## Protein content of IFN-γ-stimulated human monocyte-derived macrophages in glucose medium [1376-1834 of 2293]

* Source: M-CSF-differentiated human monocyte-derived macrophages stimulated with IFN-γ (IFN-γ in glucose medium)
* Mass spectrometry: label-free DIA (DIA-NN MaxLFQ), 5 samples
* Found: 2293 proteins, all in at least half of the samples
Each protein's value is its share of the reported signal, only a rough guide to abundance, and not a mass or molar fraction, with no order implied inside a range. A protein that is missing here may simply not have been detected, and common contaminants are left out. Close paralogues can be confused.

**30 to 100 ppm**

* AAAS
* ABCC1
* ABRAXAS2
* ACAD8
* ACADSB
* ACAT2
* ACBD5
* ACSL5
* ACSS1
* ACSS2
* AIP
* AKR7A2
* ALDH16A1
* ALG1
* ALG2
* ALOX5
* AMPD2
* ANKFY1
* AOAH
* AP1G1
* AP2A1
* APBB1IP
* APP
* APPL2
* ARHGAP17
* ARHGAP18
* ARHGAP25
* ARHGAP30
* ARHGEF10L
* ARPIN
* ATG3
* ATP11A
* ATP13A3
* ATP2A3
* ATP5MK
* ATP6AP2
* ATXN2L
* BCAT2
* BCKDHA
* BCKDK
* BPNT2
* BZW1
* C2
* CACYBP
* CAD
* CADM1
* CALD1
* CAPRIN1
* CASP3
* CASP4
* CCAR1
* CCAR2
* CCDC6
* CCN2
* CD109
* CD163L1
* CD274
* CERT1
* CHMP1A
* CHMP2B
* CHST3
* CIAO1
* CIAO2A
* CIR1
* CLCN6
* CLIC2
* CLIC4
* CLPTM1
* CNOT1
* COL11A2
* COL12A1
* COL3A1
* COMMD5
* COMMD9
* COPB1
* COPS4
* COPZ1
* COX7A2L
* CRYL1
* CSDE1
* CSE1L
* CSK
* CSNK2A2
* CSPG4
* CTBP2
* CTBS
* CTNNBL1
* CUL2
* CUX1
* CYBC1
* CYP20A1
* DAB2
* DAD1
* DAPK1
* DDX21
* DDX46
* DHRS7B
* DHTKD1
* DIAPH1
* DNAJA1
* DNM1L
* DOCK10
* DOCK2
* DOCK4
* DOCK8
* DPP3
* DPY19L1
* DPYD
* DTX3L
* DYNC1LI1
* DYSF
* EDF1
* EIF2S3/EIF2S3B
* EIF3F
* EIF3L
* EIF4A3
* EIF4G2
* EMC10
* EMC2
* EMC7
* EMC8
* EML2
* ENG
* EOGT
* ESD
* ETV6
* EVI2B
* EXT1
* F11R
* FAHD2B/FAHD2A
* FAM120A
* FBL
* FBLN7
* FDPS
* FGL2
* FKBP8
* FLNB
* FLOT2
* FN3KRP
* FNBP1
* FNDC3B
* FOXRED1
* G3BP2
* GALNS
* GARS1
* GART
* GAS7
* GCH1
* GIMAP8
* GIT2
* GLOD4
* GLRX5
* GLS2
* GLYR1
* GMIP
* GMPPB
* GMPR2
* GNAQ
* GNG5
* GOSR1
* GRK2
* GSK3B
* GSTA5
* HARS2
* HAVCR2
* HCCS
* HCFC1
* HDAC1
* HDLBP
* HINT2
* HNRNPA0
* HNRNPDL
* HOMER3
* HSPH1
* HTRA2
* IAH1
* IARS1
* IDS
* IFI35
* IFIT3
* IGFLR1
* IGSF6
* IKZF1
* IL16
* IL18BP
* IL3RA
* IMPDH1
* IRF5
* ITGAV
* ITPA
* ITPRID2
* JAK1
* JUNB
* KDSR
* KIF2A
* KIF5B
* KYNU
* LACC1
* LCP2
* LEMD2
* LEMD3
* LILRB2
* LILRB4
* LILRB5
* LNPEP
* LPGAT1
* LPXN
* LRCH4
* LRRFIP1
* LYRM7
* MACF1
* MANBA
* MAOA
* MAP1S
* MAPKAPK2
* MAPRE2
* MARCKS
* MARS1
* MAT2B
* MFN2
* MGAT2
* MICAL1
* MICU1
* MIPEP
* MMP2
* MMUT
* MOB4
* MRPL13
* MRPL14
* MRPL17
* MRPL44
* MRPL46
* MRPL47
* MRPL51
* MRPS11
* MRPS27
* MRPS28
* MRPS31
* MRPS34
* MTDH
* MTREX
* MX1
* MYO18A
* MYO9B
* NAA50
* NADK2
* NAGLU
* NARS2
* NASP
* NAXD
* NCAM1
* NCF1B/NCF1
* NDRG1
* NDUFA13
* NDUFA4
* NDUFAF1
* NDUFB6
* NFKB2
* NLRX1
* NME3
* NMES1
* NOP56
* NOTCH3
* NSUN2
* NUCKS1
* NUDT19
* NUP153
* NUP205
* NUP98
* OAT
* OLFML3
* OPA3
* OSBP
* OSBPL1A
* OTUB1
* PARP12
* PARP14
* PARP4
* PARVB
* PCYOX1L
* PCYT1A
* PDK3
* PDLIM5
* PDPR
* PEA15
* PFDN5
* PGAM5
* PHF5A
* PHPT1
* PIK3CG
* PIK3R1
* PIP4K2A
* PKN1
* PLCB2
* PLCB3
* PLGRKT
* PLIN3
* PLXND1
* PNP
* PNPLA6
* POLDIP2
* PPIH
* PPM1F
* PPP1R7
* PPP4R1
* PQBP1
* PRDX2
* PREX1
* PRG4
* PRRC2C
* PRXL2A
* PSEN1
* PSMA3
* PSMB1
* PSMD12
* PSMD3
* PSMD5
* PSMD9
* PSMF1
* PSTPIP2
* PTGES2
* PTK2B
* PTPA
* PTPN11
* PTPN23
* PTPRD
* PTPRK
* RAB12
* RAB32
* RAB3GAP2
* RAB5A
* RABGGTA
* RAD50
* RANBP2
* RANGAP1
* RBM39
* RBP1
* RCC1
* RCC1L
* RCN3
* RDH13
* REEP5
* RHBDF2
* RMDN1
* RNPEP
* ROBO1
* ROCK1
* RPA3
* RPL13A
* RPL18
* RPL28
* RPS10
* RPS15A
* RPS20
* RPS6KA3
* RPS8
* RUFY1
* RUVBL1
* SAFB
* SAFB2
* SEC16A
* SEC23A
* SEC23B
* SEC23IP
* SEMA4A
* SERPINB6
* SERPINB8
* SFXN5
* SH3GL1
* SH3GLB1
* SHTN1
* SIRPA
* SLC12A9
* SLC25A19
* SLC27A4
* SLC43A2
* SMARCD2
* SMARCE1
* SMS
* SNRNP40
* SNRPA1
* SNTB1
* SNU13
* SNW1
* SNX17
* SOAT1
* SOD1
* SP110
* SPAG9
* SPARCL1
* SPPL2A
* SPTLC2
* SRM
* SRP14
* SRP72
* ST13/ST13P5
* STAG2
* STAT3
* STK4
* STOML2
* STRN
* STX12
* STX3
* STX8
* STXBP3
* TANGO2
* TARDBP
* TARS2
* TBC1D15
* TBL2
* TES
* TIE1
* TIGAR
* TLR2
* TM9SF3
* TMEM126A
* TMEM43
* TMX3
* TNPO1
* TOP2B
* TPCN1
* TPR
* TRAPPC8
* TRIM21
* TRIM25
* TRIM28
* TRPV2
* TWSG1
* U2AF1
* U2AF2
* UBAP2L
* UBE2D3
* UBE2I
* UBE2Z
* UBXN1
* UBXN6
* UCHL3
* UMPS
* VAC14
* VAMP7
* VMA12
* VMA22
* VPS11
* VPS18
* VPS36
* VSIG4
* VTA1
* WAS
* WASH3P/WASH2P
* WASHC2A/WASHC2C
* WASHC5
* WBP11
* WDR37
* WDR81
* WDR82
* YARS2
* YWHAQ
* ZC3HAV1
* ZNF185